Title: Rattus norvegicus Stabilin-2 (Stab2) [Q8CFM6]

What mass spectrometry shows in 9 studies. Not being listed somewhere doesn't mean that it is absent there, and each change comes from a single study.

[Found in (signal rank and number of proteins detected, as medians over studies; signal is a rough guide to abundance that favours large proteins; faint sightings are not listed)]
* liver: no. 1900 of 3500 (8 studies, middle half 1400 to 2300)
* spleen: no. 1700 of 2600 (1 study)

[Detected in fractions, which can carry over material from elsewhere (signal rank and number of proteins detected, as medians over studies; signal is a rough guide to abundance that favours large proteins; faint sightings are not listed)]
* liver, microsomes: no. 1100 of 5400 (1 study)